Mus musculus Gas1, Growth arrest-specific protein 1

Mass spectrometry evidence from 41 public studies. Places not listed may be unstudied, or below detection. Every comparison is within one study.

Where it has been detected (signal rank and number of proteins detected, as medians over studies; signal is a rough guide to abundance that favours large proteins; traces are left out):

* urine — rank 290 of 640 (3 studies, 280 to 620)
* nucleus pulposus — rank 1300 of 4300 (1 study)
* adipose tissue — rank 1600 of 6500 (1 study)
* 3T3-L1 adipocytes — rank 1200 of 3000 (1 study)
* MEF cells — rank 1900 of 5100 (1 study)
* spinal cord stem cell cultures — rank 2700 of 7700 (1 study)
* NIH-3T3 cells — rank 2600 of 6200 (2 studies, 800 to 4400)
* tendon — rank 1600 of 2300 (1 study)
* embryonic fibroblasts — rank 2400 of 5000 (7 studies, 1800 to 5800)
* lymph node fibroblastic reticular cells — rank 1900 of 2800 (1 study)
* skin fibroblasts — rank 2700 of 5400 (1 study)
* GT1-7 cells — rank 2500 of 4200 (1 study)
* podocytes — rank 3600 of 7400 (1 study)
* brown adipose tissue — rank 3300 of 5300 (2 studies, 2800 to 3800)
* sciatic nerve — rank 4300 of 6700 (2 studies, 3800 to 4800)
* lung fibroblasts — rank 4800 of 7100 (1 study)
* anterior presomitic mesoderm — rank 5100 of 7800 (1 study)
* embryo head — rank 5000 of 7400 (1 study)
* somites — rank 5100 of 7500 (1 study)
* visceral adipose tissue — rank 6100 of 8700 (1 study)
* colon — rank 6300 of 9400 (2 studies, 5600 to 7000)

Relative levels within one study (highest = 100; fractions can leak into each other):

* fractions of neural stem cells: nucleus 100, whole 58, cytosol 34

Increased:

* conditioned serum-free medium of differentiated C2C12 myotubes; insulin (10 nM, 6 h) vs untreated: 2x (n=5)
* cerebrospinal fluid of 3-month-old C57BL/6J mice; pexidartinib (PLX3397) microglia depletion vs untreated control: 2.3x (n=9)
* kidney of mice with hepatocyte-specific Uox deletion and control mice; liver-specific Uox knockout vs control: 2x (n=6)
* NIH3T3 mouse fibroblast stable clones expressing human Erk1; day 3 vs day 1 after plating, wild-type Erk1: 3.7x (n=3)

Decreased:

* mouse EPP2 pancreatic cancer cells with doxycycline-induced Cas9; Elp3 knockout vs control, both DMSO: 1.7x (n=5)
* mouse embryonic fibroblast (MEF) cells; osmotic stress (sucrose 450 mosm/L, 24 h) vs control medium, both mock transfected: 2.1x (n=5)
* mouse embryonic fibroblast (MEF) cells; osmotic stress (sucrose 450 mosm/L, 24 h) vs control medium, both Bpgm knockdown: 2.5x (n=5)
* NIH3T3 mouse fibroblast stable clones expressing human Erk1; Erk1 R84S vs wild-type Erk1, day 3: 1.7x (n=3)
* sciatic nerve of 4-week-old female mice; spared nerve injury vs sham surgery, 14 days after: 1.7x (n=5)
* visceral white adipose tissue of adult male C57BL/6 mice; high-fat diet vs control diet: 3.1x (n=6)

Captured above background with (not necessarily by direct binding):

* streptavidin pull-downs from mouse cells expressing ectromelia virus C15 protein constructs; C15-TurboID proximity labeling vs 802-TurboID control: 8.6x (n=5)
* primary hippocampal neurons from wild-type neonatal mice cultured to DIV12, biotinylated by antibody-guided proximity labeling; anti-IgLON5 antibody-induced IgLON5 cluster proximity labeling vs control IgG labeling: quantified only in anti-IgLON5 (n=4)

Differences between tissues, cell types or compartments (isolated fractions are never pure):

* mouse neural stem cells; nucleus vs whole cell input: 1.5x higher (n=4)
* mouse neural stem cells; nucleus vs cytosol: 2.4x higher (n=4)
* Mus musculus; somites vs anterior PSM at timepoint 2: 2.5x higher (n=4)